**Heat shock protein HslVU, ATPase subunit HslU (ZMO0247), Zymomonas mobilis**

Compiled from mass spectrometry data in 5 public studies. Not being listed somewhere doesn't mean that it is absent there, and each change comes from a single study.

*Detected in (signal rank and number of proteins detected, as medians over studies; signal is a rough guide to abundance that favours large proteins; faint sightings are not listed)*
* cultured cells	no. 170 of 1500 (5 studies, 160 to 200)

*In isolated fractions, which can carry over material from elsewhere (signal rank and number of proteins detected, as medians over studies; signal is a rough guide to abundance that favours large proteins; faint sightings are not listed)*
* cultured cells, culture medium	no. 130 of 1200 (1 study)

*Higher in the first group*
* cellobiose-adapted growth vs glucose growth — cell pellets of Zymomonas mobilis ZM4 expressing Caulobacter crescentus glycosyl hydrolase GH3 — 1.6x (n=3)
* aerobic vs anaerobic growth, rich medium, growth phase — Zymomonas mobilis ZM4 cells grown in rich medium with glucose — 2x (n=3)
* aerobic vs anaerobic growth, rich medium, stationary phase — Zymomonas mobilis ZM4 cells grown in rich medium with glucose — 2.5x (n=3)
* 100% hydrolysate vs minimal medium — Zymomonas mobilis ZM4 cultures grown anaerobically — 1.7x (n=3)
* 0.8 M ethanol vs untreated minimal medium — Zymomonas mobilis ZM4 cultures grown anaerobically — 1.6x (n=3)
* 0.1 M isobutanol vs untreated minimal medium — Zymomonas mobilis ZM4 cultures grown anaerobically — 1.9x (n=4)
* 0.15 M isobutanol vs untreated minimal medium — Zymomonas mobilis ZM4 cultures grown anaerobically — 2.6x (n=4)

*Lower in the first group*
* sucrose-adapted growth vs glucose growth — extracellular fraction (culture supernatant) of Zymomonas mobilis ZM4 expressing Caulobacter crescentus glycosyl hydrolase GH3 — 1.6x (n=3)